## pre-mRNA-splicing helicase BRR2, putative (PBANKA_0522900) in Plasmodium berghei

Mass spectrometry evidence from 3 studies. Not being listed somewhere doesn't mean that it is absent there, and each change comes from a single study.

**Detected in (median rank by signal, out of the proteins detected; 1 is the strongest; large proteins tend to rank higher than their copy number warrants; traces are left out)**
schizonts — rank 550 of 1800 (1 study)
zygotes — rank 790 of 1200 (1 study)

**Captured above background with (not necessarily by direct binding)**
mCherry-PP1c pull-down vs wild-type control pull-down, in anti-RFP pull-downs from Plasmodium berghei ANKA gametocytes: 20-fold (n=5)
mCherry-PP1c pull-down vs wild-type control pull-down, in anti-RFP pull-downs from Plasmodium berghei ANKA schizonts: 16-fold (n=5)